== A0A3B5Y4E5 (Phosphotransferase), Triticum aestivum ==

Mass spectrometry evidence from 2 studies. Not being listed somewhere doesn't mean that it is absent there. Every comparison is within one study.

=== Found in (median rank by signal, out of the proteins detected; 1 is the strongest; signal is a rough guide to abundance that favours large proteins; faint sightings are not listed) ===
  root — #180 of 6100 (1 study)
  wheat flour — #1200 of 1900 (1 study)
  sourdough (microbial community with Triticum aestivum) — #1400 of 2500 (1 study)